## Tyrosine-protein kinase YwqD (ywqD), Bacillus subtilis

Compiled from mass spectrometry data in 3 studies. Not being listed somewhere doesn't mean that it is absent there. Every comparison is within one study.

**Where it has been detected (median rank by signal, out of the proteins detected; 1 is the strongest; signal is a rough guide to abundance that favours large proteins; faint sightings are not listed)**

• cultured cells  rank 840 of 1700 (1 study)
• pellicle biofilm  rank 1500 of 2500 (1 study)

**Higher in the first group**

• 15 min at 54 °C vs before heat shock, wild type [Bacillus subtilis cultures grown in LB medium at 37 °C]: 3.9x (n=3)
• 60 min at 54 °C vs before heat shock, wild type [Bacillus subtilis cultures grown in LB medium at 37 °C]: 11x (n=3)
• ymcA deletion vs wild type, before heat shock [Bacillus subtilis cultures grown in LB medium at 37 °C]: 7.3x (n=3)

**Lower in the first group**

• ymcA deletion vs wild type, late exponential phase [Bacillus subtilis 168 cells grown in LB]: 1.8x (n=4)
• 32 h vs 8 h of biofilm growth [pellicle biofilm of Bacillus subtilis NCIB 3610]: 1.8x (n=3)